## Chlamydomonas reinhardtii CHLRE_06g279150v5 – aspartate--tRNA ligase

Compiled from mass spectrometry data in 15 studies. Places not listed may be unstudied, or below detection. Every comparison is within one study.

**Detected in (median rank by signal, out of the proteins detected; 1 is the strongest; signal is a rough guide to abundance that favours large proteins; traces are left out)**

• cultured cells — no. 520 of 2600 (13 studies, middle half 430 to 670)

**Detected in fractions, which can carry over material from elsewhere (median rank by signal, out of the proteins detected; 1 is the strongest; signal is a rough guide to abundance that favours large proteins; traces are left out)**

• cultured cells, membranes — no. 200 of 1800 (1 study)
• cultured cells, thylakoids — no. 440 of 2200 (1 study)